Sphingomyelin species in vehicle-treated human T-47D breast cancer cells

T-47D is an estrogen receptor-positive human breast cancer cell line. These cells received only DMSO vehicle for a week, with one passage midway, as controls for drug treatments. Sphingomyelins were measured by targeted shotgun lipidomics and are named by the N-acyl chain on the sphingosine backbone.

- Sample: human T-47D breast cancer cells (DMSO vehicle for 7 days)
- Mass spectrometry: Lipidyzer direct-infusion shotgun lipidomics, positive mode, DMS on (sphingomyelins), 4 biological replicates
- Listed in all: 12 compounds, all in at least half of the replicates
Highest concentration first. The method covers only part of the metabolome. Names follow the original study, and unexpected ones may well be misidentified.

SM 18:1;O2/16:0; SM 18:1;O2/24:1; SM 18:1;O2/24:0; SM 18:1;O2/22:0; SM 18:1;O2/20:0; SM 18:1;O2/18:0; SM 18:1;O2/22:1; SM 18:1;O2/14:0; SM 18:1;O2/26:0; SM 18:1;O2/26:1; SM 18:1;O2/18:1; SM 18:1;O2/20:1.

The palmitoyl (16:0) sphingomyelin clearly predominates. The very-long-chain 24:0 and 24:1 species follow at much lower levels.